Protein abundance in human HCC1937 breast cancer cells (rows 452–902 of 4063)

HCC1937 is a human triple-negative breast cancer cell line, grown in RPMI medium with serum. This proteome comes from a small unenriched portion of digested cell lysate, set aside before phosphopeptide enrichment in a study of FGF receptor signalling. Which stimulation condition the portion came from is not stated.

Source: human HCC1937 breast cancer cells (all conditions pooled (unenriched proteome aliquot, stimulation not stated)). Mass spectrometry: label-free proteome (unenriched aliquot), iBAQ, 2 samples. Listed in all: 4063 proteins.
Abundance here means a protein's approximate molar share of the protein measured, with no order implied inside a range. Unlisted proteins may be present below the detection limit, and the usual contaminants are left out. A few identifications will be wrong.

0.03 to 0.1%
AARS1 (Alanine--tRNA ligase, cytoplasmic); ACLY (ATP-citrate synthase); ACO2 (Aconitate hydratase, mitochondrial); ACOT7 (Cytosolic acyl coenzyme A thioester hydrolase); ADH5 (Alcohol dehydrogenase class-3); AIMP1 (Aminoacyl tRNA synthase complex-interacting multifunctional protein 1); AK1 (Adenylate kinase isoenzyme 1); AK2 (Adenylate kinase 2, mitochondrial); AKR1C3 (Aldo-keto reductase family 1 member C3); ANP32E (Acidic leucine-rich nuclear phosphoprotein 32 family member E); ANXA3 (Annexin A3); ARF6 (ADP-ribosylation factor 6); ARHGAP1 (Rho GTPase-activating protein 1); ARHGDIA (Rho GDP-dissociation inhibitor 1); ARL6IP5 (PRA1 family protein 3); ARPC1B (Actin-related protein 2/3 complex subunit 1B); ARPC2 (Actin-related protein 2/3 complex subunit 2); ATL3 (Atlastin-3); ATP5PD (ATP synthase peripheral stalk subunit d, mitochondrial); CALU (Calumenin); CAND1 (Cullin-associated NEDD8-dissociated protein 1); CARHSP1 (Calcium-regulated heat-stable protein 1); CBX3 (Chromobox protein homolog 3); CD47 (Leukocyte surface antigen CD47); CDC37 (Hsp90 co-chaperone Cdc37); CDK1 (Cyclin-dependent kinase 1); CDKN2A (Cyclin-dependent kinase inhibitor 2A).
CHORDC1 (Cysteine and histidine-rich domain-containing protein 1); CISD1 (CDGSH iron-sulfur domain-containing protein 1); CMPK1 (UMP-CMP kinase); CNDP2 (Cytosolic non-specific dipeptidase); CNN2 (Calponin-2); CNN3 (Calponin-3); COX5A (Cytochrome c oxidase subunit 5A, mitochondrial); COX5B (Cytochrome c oxidase subunit 5B, mitochondrial); CSNK2A1/CSNK2A3 (Casein kinase II subunit alpha); CUTA (Protein CutA); CYB5B (Cytochrome b5 type B); DAD1 (Dolichyl-diphosphooligosaccharide--protein glycosyltransferase subunit DAD1); DCTN2 (Dynactin subunit 2); DDB1 (DNA damage-binding protein 1); DDX3X/DDX3Y (ATP-dependent RNA helicase DDX3X); DECR1 (2,4-dienoyl-CoA reductase [(3E)-enoyl-CoA-producing], mitochondrial); DLST (Dihydrolipoyllysine-residue succinyltransferase component of 2-oxoglutarate dehydrogenase complex, mitochondrial); DYNLRB1 (Dynein light chain roadblock-type 1); ECH1 (Delta(3,5)-Delta(2,4)-dienoyl-CoA isomerase, mitochondrial); EDF1 (Endothelial differentiation-related factor 1); EEF1E1 (Eukaryotic translation elongation factor 1 epsilon-1); EIF1/EIF1B (Eukaryotic translation initiation factor 1); EIF2A (Eukaryotic translation initiation factor 2A); EIF2S1 (Eukaryotic translation initiation factor 2 subunit 1); EIF2S2 (Eukaryotic translation initiation factor 2 subunit 2); EIF3K (Eukaryotic translation initiation factor 3 subunit K); EIF4G1 (Eukaryotic translation initiation factor 4 gamma 1).
EPRS1 (Bifunctional glutamate/proline--tRNA ligase); ERP44 (Endoplasmic reticulum resident protein 44); FABP5 (Fatty acid-binding protein 5); FEN1 (Flap endonuclease 1); FLNA (Filamin-A); FUBP1 (Far upstream element-binding protein 1); FUS (RNA-binding protein FUS); GARS1 (Glycine--tRNA ligase); GGCT (Gamma-glutamylcyclotransferase); GGH (Gamma-glutamyl hydrolase); GNB1 (Guanine nucleotide-binding protein G(I)/G(S)/G(T) subunit beta-1); GNPDA1 (Glucosamine-6-phosphate deaminase 1); GRHPR (Glyoxylate reductase/hydroxypyruvate reductase); HIBADH (3-hydroxyisobutyrate dehydrogenase, mitochondrial); HINT2 (Adenosine 5'-monophosphoramidase HINT2); HLA-A (HLA class I histocompatibility antigen, A alpha chain); HMGB3 (High mobility group protein B3); HNRNPH1 (Heterogeneous nuclear ribonucleoprotein H); HNRNPL (Heterogeneous nuclear ribonucleoprotein L); HNRNPM (Heterogeneous nuclear ribonucleoprotein M); HNRNPU (Heterogeneous nuclear ribonucleoprotein U); HSD17B4 (Peroxisomal multifunctional enzyme type 2); HSPH1 (Heat shock protein 105 kDa); IARS1 (Isoleucine--tRNA ligase, cytoplasmic); IARS2 (Isoleucine--tRNA ligase, mitochondrial); IPO5 (Importin-5); ITGB1 (Integrin beta-1).
ITPA (Inosine triphosphate pyrophosphatase); LAP3 (Cytosol aminopeptidase); LARS1 (Leucine--tRNA ligase, cytoplasmic); LMNB1 (Lamin-B1); LRPPRC (Leucine-rich PPR motif-containing protein, mitochondrial); LSM2 (U6 snRNA-associated Sm-like protein LSm2); LSM6 (U6 snRNA-associated Sm-like protein LSm6); LTA4H (Leukotriene A-4 hydrolase); LXN (Latexin); LYPLA1 (Acyl-protein thioesterase 1); MAP1LC3B/MAP1LC3B2/MAP1LC3A (Microtubule-associated protein 1 light chain 3 beta); MARS1 (Methionine--tRNA ligase, cytoplasmic); MAT2B (Methionine adenosyltransferase 2 subunit beta); MIX23 (Protein MIX23); MTAP (S-methyl-5'-thioadenosine phosphorylase); NAP1L4 (Nucleosome assembly protein 1-like 4); NDUFA4 (Cytochrome c oxidase subunit NDUFA4); NDUFAB1 (Acyl carrier protein, mitochondrial); NONO (Non-POU domain-containing octamer-binding protein); NUDC (Nuclear migration protein nudC); OSTC (Oligosaccharyltransferase complex subunit OSTC); PCMT1 (Protein-L-isoaspartate(D-aspartate) O-methyltransferase); PDCD5 (Programmed cell death protein 5); PDHB (Pyruvate dehydrogenase E1 component subunit beta, mitochondrial); PDIA4 (Protein disulfide-isomerase A4); PDXK (Pyridoxal kinase); PEA15 (Astrocytic phosphoprotein PEA-15).
PFDN2 (Prefoldin subunit 2); PFDN5 (Prefoldin subunit 5); PFKP (ATP-dependent 6-phosphofructokinase, platelet type); PGLS (6-phosphogluconolactonase); PGM1 (Phosphoglucomutase-1); PLIN3 (Perilipin-3); PLS3 (Plastin-3); PRPF19 (Pre-mRNA-processing factor 19); PRPS2 (Ribose-phosphate pyrophosphokinase 2); PSMB4 (Proteasome subunit beta type-4); PSMB5 (Proteasome subunit beta type-5); PSMB7 (Proteasome subunit beta type-7); PSMC3 (26S proteasome regulatory subunit 6A); PSMC5 (26S proteasome regulatory subunit 8); PSMD13 (26S proteasome non-ATPase regulatory subunit 13); PSMD2 (26S proteasome non-ATPase regulatory subunit 2); PSMD5 (26S proteasome non-ATPase regulatory subunit 5); PSMD7 (26S proteasome non-ATPase regulatory subunit 7); PSMD8 (26S proteasome non-ATPase regulatory subunit 8); PSME3 (Proteasome activator complex subunit 3); PUF60 (Poly(U)-binding-splicing factor PUF60); PYCARD (Apoptosis-associated speck-like protein containing a CARD); PYGB (Glycogen phosphorylase, brain form); QARS1 (Glutamine--tRNA ligase); RAB10 (Ras-related protein Rab-10); RALA (Ras-related protein Ral-A); RBM3 (RNA-binding protein 3).
RHOA (Transforming protein RhoA); RIDA (2-iminobutanoate/2-iminopropanoate deaminase); RPL12 (Large ribosomal subunit protein uL11); RPL18A (Large ribosomal subunit protein eL20); RPL30 (Large ribosomal subunit protein eL30); RPL35A (Large ribosomal subunit protein eL33); RPL36 (Large ribosomal subunit protein eL36); RPS26/RPS26P11 (Small ribosomal subunit protein eS26); RPS27 (Small ribosomal subunit protein eS27); RPS5 (Small ribosomal subunit protein uS7); RTCB (RNA-splicing ligase RtcB homolog); S100A10 (Protein S100-A10); S100A14 (Protein S100-A14); SARS1 (Serine--tRNA ligase, cytoplasmic); SCP2 (Sterol carrier protein 2); SDHA (Succinate dehydrogenase [ubiquinone] flavoprotein subunit, mitochondrial); SEC22B (Vesicle-trafficking protein SEC22b); SEPTIN2 (Septin-2); SEPTIN9 (Septin-9); SERPINB5 (Serpin B5); SFXN1 (Sideroflexin-1); SLC25A24 (Mitochondrial adenyl nucleotide antiporter SLC25A24); SNRPA1 (U2 small nuclear ribonucleoprotein A'); SNRPB/SNRPN (Small nuclear ribonucleoprotein-associated proteins B and B'); SNRPD2 (Small nuclear ribonucleoprotein Sm D2); SRSF1 (Serine/arginine-rich splicing factor 1); SRSF3 (Serine/arginine-rich splicing factor 3).
SSBP1 (Single-stranded DNA-binding protein, mitochondrial); SSR1 (Translocon-associated protein subunit alpha); SUCLG2 (Succinate--CoA ligase [GDP-forming] subunit beta, mitochondrial); TARDBP (TAR DNA-binding protein 43); TARS1 (Threonine--tRNA ligase 1, cytoplasmic); TCP1 (T-complex protein 1 subunit alpha); TGM2 (Protein-glutamine gamma-glutamyltransferase 2); TPM4 (Tropomyosin alpha-4 chain); UBE2D3 (Ubiquitin-conjugating enzyme E2 D3); UBE2K (Ubiquitin-conjugating enzyme E2 K); UBQLN1 (Ubiquilin-1); UGP2 (UTP--glucose-1-phosphate uridylyltransferase); UQCRQ (Cytochrome b-c1 complex subunit 8); USP14 (Ubiquitin carboxyl-terminal hydrolase 14); VAPB (Vesicle-associated membrane protein-associated protein B/C); XRCC5 (X-ray repair cross-complementing protein 5); YARS1 (Tyrosine--tRNA ligase, cytoplasmic); YBX3 (Y-box-binding protein 3); YIPF5 (Protein YIPF5); YWHAH (14-3-3 protein eta).

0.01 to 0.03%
ABHD10 (Palmitoyl-protein thioesterase ABHD10, mitochondrial); ACAT2 (Acetyl-CoA acetyltransferase, cytosolic); ACTR1A (Alpha-centractin); ADK (Adenosine kinase); ADRM1 (Proteasomal ubiquitin receptor ADRM1); AIMP2 (Aminoacyl tRNA synthase complex-interacting multifunctional protein 2); AK4 (Adenylate kinase 4, mitochondrial); AK6 (Adenylate kinase isoenzyme 6); AKR1B10 (Aldo-keto reductase family 1 member B10); AKR7A2 (Aflatoxin B1 aldehyde reductase member 2); ALDH18A1 (Delta-1-pyrroline-5-carboxylate synthase); AP1B1 (AP-1 complex subunit beta-1); APEH (Acylamino-acid-releasing enzyme); APEX1 (DNA repair nuclease/redox regulator APEX1); API5 (Apoptosis inhibitor 5); APMAP (Adipocyte plasma membrane-associated protein); ARCN1 (Coatomer subunit delta); ARF4 (ADP-ribosylation factor 4); ARPC5L (Actin-related protein 2/3 complex subunit 5-like protein); ASPH (Aspartyl/asparaginyl beta-hydroxylase); ATG3 (Ubiquitin-like-conjugating enzyme ATG3); ATP2A2 (Sarcoplasmic/endoplasmic reticulum calcium ATPase 2); ATP5MK (ATP synthase F(0) complex subunit k, mitochondrial); ATP5PB (ATP synthase peripheral stalk subunit b, mitochondrial); ATP6V1A (V-type proton ATPase catalytic subunit A); ATP6V1E1 (V-type proton ATPase subunit E 1); ATP6V1G1 (V-type proton ATPase subunit G 1); BCAP31 (B-cell receptor-associated protein 31); BCCIP (BRCA2 and CDKN1A-interacting protein).
BLVRA (Biliverdin reductase A); BPNT1 (3'(2'),5'-bisphosphate nucleotidase 1); BTF3 (Transcription factor BTF3); BTF3L4 (Transcription factor BTF3 homolog 4); BUB3 (Mitotic checkpoint protein BUB3); BZW2 (eIF5-mimic protein 1); CA12 (Carbonic anhydrase 12); CA2 (Carbonic anhydrase 2); CAPN1 (Calpain-1 catalytic subunit); CAPN2 (Calpain-2 catalytic subunit); CAT (Catalase); CCNB1 (G2/mitotic-specific cyclin-B1); CD2AP (CD2-associated protein); CDC42 (Cell division control protein 42 homolog); CDH1 (Cadherin-1); CLIC4 (Chloride intracellular channel protein 4); COMT (Catechol O-methyltransferase); COPA (Coatomer subunit alpha); COPB1 (Coatomer subunit beta); COPB2 (Coatomer subunit beta'); COPE (Coatomer subunit epsilon); COPS2 (COP9 signalosome complex subunit 2); COPS4 (COP9 signalosome complex subunit 4); CRIP2 (Cysteine-rich protein 2); CRKL (Crk-like protein); CTNND1 (Catenin delta-1); CTTN (Src substrate cortactin); CYB5R1 (NADH-cytochrome b5 reductase 1); DARS2 (Aspartate--tRNA ligase, mitochondrial).
DCXR (L-xylulose reductase); DDX1 (ATP-dependent RNA helicase DDX1); DDX5 (Probable ATP-dependent RNA helicase DDX5); DIABLO (Diablo IAP-binding mitochondrial protein); DLAT (Dihydrolipoyllysine-residue acetyltransferase component of pyruvate dehydrogenase complex, mitochondrial); DLD (Dihydrolipoyl dehydrogenase, mitochondrial); DNAJA1 (DnaJ homolog subfamily A member 1); DNAJA2 (DnaJ homolog subfamily A member 2); DNAJB1 (DnaJ homolog subfamily B member 1); DNAJB11 (DnaJ homolog subfamily B member 11); DNPH1 (5-hydroxymethyl-dUMP N-hydrolase); DPM1 (Dolichol-phosphate mannosyltransferase subunit 1); DYNC1H1 (Cytoplasmic dynein 1 heavy chain 1); ECI2 (Enoyl-CoA delta isomerase 2); EFHD1 (EF-hand domain-containing protein D1); EIF3A (Eukaryotic translation initiation factor 3 subunit A); EIF3H (Eukaryotic translation initiation factor 3 subunit H); EIF3I (Eukaryotic translation initiation factor 3 subunit I); EIF3L (Eukaryotic translation initiation factor 3 subunit L); EIF3M (Eukaryotic translation initiation factor 3 subunit M); EIF4A2 (Eukaryotic initiation factor 4A-II); EIF4A3 (Eukaryotic initiation factor 4A-III); EIF4E (Eukaryotic translation initiation factor 4E); EIF5 (Eukaryotic translation initiation factor 5); ELAVL1 (ELAV-like protein 1); ELOB (Elongin-B); ENOPH1 (Enolase-phosphatase E1); ENSA (Alpha-endosulfine); ERGIC1 (Endoplasmic reticulum-Golgi intermediate compartment protein 1).
ETF1 (Eukaryotic peptide chain release factor subunit 1); FARSB (Phenylalanine--tRNA ligase beta subunit); GART (Trifunctional purine biosynthetic protein adenosine-3); GCLM (Glutamate--cysteine ligase regulatory subunit); GCSH (Glycine cleavage system H protein, mitochondrial); GET3 (ATPase GET3); GFM1 (Elongation factor G, mitochondrial); GLOD4 (Glyoxalase domain-containing protein 4); GNPNAT1 (Glucosamine 6-phosphate N-acetyltransferase); GPD2 (Glycerol-3-phosphate dehydrogenase, mitochondrial); GRPEL1 (GrpE protein homolog 1, mitochondrial); GSPT1 (Eukaryotic peptide chain release factor GTP-binding subunit ERF3A); GSS (Glutathione synthetase); GYG1 (Glycogenin-1); HARS1 (Histidine--tRNA ligase, cytoplasmic); HDAC2 (Histone deacetylase 2); HEXB (Beta-hexosaminidase subunit beta); HLA-B (HLA class I histocompatibility antigen, B alpha chain); HNRNPA3 (Heterogeneous nuclear ribonucleoprotein A3); HSD17B12 (Very-long-chain 3-oxoacyl-CoA reductase); HSDL2 (Hydroxysteroid dehydrogenase-like protein 2); IDH3A (Isocitrate dehydrogenase [NAD] subunit alpha, mitochondrial); ILF2 (Interleukin enhancer-binding factor 2); ITGA2 (Integrin alpha-2); ITGA3 (Integrin alpha-3); IVD (Isovaleryl-CoA dehydrogenase, mitochondrial); KHSRP (Far upstream element-binding protein 2); KIF5B (Kinesin-1 heavy chain); KPNA2 (Importin subunit alpha-1).
LAMP2 (Lysosome-associated membrane glycoprotein 2); LAMTOR5 (Ragulator complex protein LAMTOR5); LIN7C (Protein lin-7 homolog C); LMAN1 (Protein ERGIC-53); LSM3 (U6 snRNA-associated Sm-like protein LSm3); LYPLAL1 (Lysophospholipase-like protein 1); MAL2 (Protein MAL2); MAP2K2 (Dual specificity mitogen-activated protein kinase kinase 2); MBNL1 (Muscleblind-like protein 1); MCM7 (DNA replication licensing factor MCM7); MCTS1 (Malignant T-cell-amplified sequence 1); ME1 (NADP-dependent malic enzyme); MGMT (Methylated-DNA--protein-cysteine methyltransferase); MIEN1 (Migration and invasion enhancer 1); MLEC (Malectin); MRPL33 (Large ribosomal subunit protein bL33m); MSN (Moesin); MTPN (Myotrophin); MUC1 (Mucin-1); MVP (Major vault protein); MYCBP (c-Myc-binding protein); NAA50 (N-alpha-acetyltransferase 50); NARS1 (Asparagine--tRNA ligase, cytoplasmic); NDUFA5 (NADH dehydrogenase [ubiquinone] 1 alpha subcomplex subunit 5); NDUFA8 (NADH dehydrogenase [ubiquinone] 1 alpha subcomplex subunit 8); NDUFB10 (NADH dehydrogenase [ubiquinone] 1 beta subcomplex subunit 10); NEDD8 (Ubiquitin-like protein NEDD8); NIBAN2 (Protein Niban 2); NIPSNAP1 (Protein NipSnap homolog 1).
NIPSNAP3A (Protein NipSnap homolog 3A); NNT (NAD(P) transhydrogenase, mitochondrial); NSUN2 (RNA cytosine C(5)-methyltransferase NSUN2); NUDCD2 (NudC domain-containing protein 2); OPA1 (Dynamin-like GTPase OPA1, mitochondrial); OSTF1 (Osteoclast-stimulating factor 1); PABPN1/BCL2L2 (Polyadenylate-binding protein 2); PARP1 (Poly [ADP-ribose] polymerase 1); PCBD1 (Pterin-4-alpha-carbinolamine dehydratase); PCK2 (Phosphoenolpyruvate carboxykinase [GTP], mitochondrial); PDAP1 (28 kDa heat- and acid-stable phosphoprotein); PDCD10 (Programmed cell death protein 10); PDHA1 (Pyruvate dehydrogenase E1 component subunit alpha, somatic form, mitochondrial); PDLIM1 (PDZ and LIM domain protein 1); PDZK1/PDZK1P1 (Na(+)/H(+) exchange regulatory cofactor NHE-RF3); PEPD (Xaa-Pro dipeptidase); PFDN1 (Prefoldin subunit 1); PFKL (ATP-dependent 6-phosphofructokinase, liver type); PFN2 (Profilin-2); PGRMC1 (Membrane-associated progesterone receptor component 1); PPIC (Peptidyl-prolyl cis-trans isomerase C); PPIL1 (Peptidyl-prolyl cis-trans isomerase-like 1); PPME1 (Protein phosphatase methylesterase 1); PPT1 (Palmitoyl-protein thioesterase 1); PRDX4 (Peroxiredoxin-4); PRKACA/PRKACB (cAMP-dependent protein kinase catalytic subunit alpha); PRKAR1A (cAMP-dependent protein kinase type I-alpha regulatory subunit); PRKDC (DNA-dependent protein kinase catalytic subunit); PRMT5 (Protein arginine N-methyltransferase 5).
PRXL2A (Peroxiredoxin-like 2A); PSMB8 (Proteasome subunit beta type-8); PSMC1 (26S proteasome regulatory subunit 4); PSMC2 (26S proteasome regulatory subunit 7); PSMC6 (26S proteasome regulatory subunit 10B); PSMD12 (26S proteasome non-ATPase regulatory subunit 12); PSMD14 (26S proteasome non-ATPase regulatory subunit 14); PSMD3 (26S proteasome non-ATPase regulatory subunit 3); PSMD4 (26S proteasome non-ATPase regulatory subunit 4); PSMD6 (26S proteasome non-ATPase regulatory subunit 6); PSMF1 (Proteasome inhibitor PI31 subunit); PTGR2 (Prostaglandin reductase 2); PTPA (Serine/threonine-protein phosphatase 2A activator); PYCR1 (Pyrroline-5-carboxylate reductase 1, mitochondrial); RAB13 (Ras-related protein Rab-13); RAB18 (Ras-related protein Rab-18); RAB21 (Ras-related protein Rab-21); RAB6A (Ras-related protein Rab-6A); RARRES1 (Retinoic acid receptor responder protein 1); RBM4/RBM4B (RNA-binding protein 4); RBM8A (RNA-binding protein 8A); RCC2 (Protein RCC2); RDX (Radixin); RMDN1 (Regulator of microtubule dynamics protein 1); RNPEP (Aminopeptidase B); RPL18 (Large ribosomal subunit protein eL18); RPL29 (Large ribosomal subunit protein eL29); RPL32 (Large ribosomal subunit protein eL32); RPL34 (Large ribosomal subunit protein eL34).
RPS29 (Small ribosomal subunit protein uS14); RTN4 (Reticulon-4); RTRAF (RNA transcription, translation and transport factor protein); S100A16 (Protein S100-A16); SCOC (Short coiled-coil protein); SCRN1 (Secernin-1); SEPHS1 (Selenide, water dikinase 1); SERPINB6 (Serpin B6); SF1 (Splicing factor 1); SF3B5 (Splicing factor 3B subunit 5); SH3BGRL3 (SH3 domain-binding glutamic acid-rich-like protein 3); SIGMAR1 (Sigma non-opioid intracellular receptor 1); SLC25A10 (Mitochondrial dicarboxylate carrier); SLC25A11 (Mitochondrial 2-oxoglutarate/malate carrier protein); SLC25A6 (ADP/ATP translocase 3); SLC35A4 (SLC35A4 upstream open reading frame protein); SNRPA (U1 small nuclear ribonucleoprotein A); SNX3 (Sorting nexin-3); SRI (Sorcin); SRSF7 (Serine/arginine-rich splicing factor 7); SSB (Lupus La protein); STAT1 (Signal transducer and activator of transcription 1-alpha/beta); STK24 (Serine/threonine-protein kinase 24); STOML2 (Stomatin-like protein 2, mitochondrial); STON2 (Stonin-2); SUCLG1 (Succinate--CoA ligase [ADP/GDP-forming] subunit alpha, mitochondrial); SULT1A1 (Sulfotransferase 1A1); SUMF2 (Inactive C-alpha-formylglycine-generating enzyme 2); SUMO1 (Small ubiquitin-related modifier 1).
SURF4 (Surfeit locus protein 4); SYAP1 (Synapse-associated protein 1); TACSTD2 (Tumor-associated calcium signal transducer 2); TAX1BP3 (Tax1-binding protein 3); TFG (Protein TFG); THEM6 (Protein THEM6); TIMM13 (Mitochondrial import inner membrane translocase subunit Tim13); TIMM44 (Mitochondrial import inner membrane translocase subunit TIM44); TIPRL (TIP41-like protein); TMEM205 (Transmembrane protein 205); TMEM263 (Transmembrane protein 263); TMEM33 (Transmembrane protein 33); TMPO (Lamina-associated polypeptide 2, isoforms beta/gamma); TMX1 (Thioredoxin-related transmembrane protein 1); TOMM70 (Mitochondrial import receptor subunit TOM70); TRAP1 (Heat shock protein 75 kDa, mitochondrial); TRIM25 (E3 ubiquitin/ISG15 ligase TRIM25); TSFM (Elongation factor Ts, mitochondrial); TSN (Translin); TUBB6 (Tubulin beta-6 chain); TWF1 (Twinfilin-1); TXNDC12 (Thioredoxin domain-containing protein 12); TXNL1 (Thioredoxin-like protein 1); UBE2G1 (Ubiquitin-conjugating enzyme E2 G1); UBE2L6 (Ubiquitin/ISG15-conjugating enzyme E2 L6); UCHL3 (Ubiquitin carboxyl-terminal hydrolase isozyme L3); UFC1 (Ubiquitin-fold modifier-conjugating enzyme 1); UGGT1 (UDP-glucose:glycoprotein glucosyltransferase 1); UMPS (Uridine 5'-monophosphate synthase).
USP5 (Ubiquitin carboxyl-terminal hydrolase 5); VAPA (Vesicle-associated membrane protein-associated protein A); VARS1 (Valine--tRNA ligase); VCL (Vinculin); VIM (Vimentin); VPS29 (Vacuolar protein sorting-associated protein 29); WDR77 (Methylosome protein WDR77); XPO1 (Exportin-1).